# PF3D7_1474700 (Protein kinase, putative) in Plasmodium falciparum

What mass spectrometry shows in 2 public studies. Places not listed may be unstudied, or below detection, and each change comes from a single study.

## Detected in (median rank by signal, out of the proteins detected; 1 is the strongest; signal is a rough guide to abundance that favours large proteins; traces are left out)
- cultured cells; no. 2700 of 4100 (1 study)
- asexual blood stage (Plasmodium falciparum with Homo sapiens); no. 3700 of 5900 (1 study)
- gametocytes; no. 3300 of 4700 (1 study)

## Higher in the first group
- Plasmodium falciparum parasites in cultured human red blood cells, whole cell lysate; GID2 knockout vs wild type: 1.7x (n=5)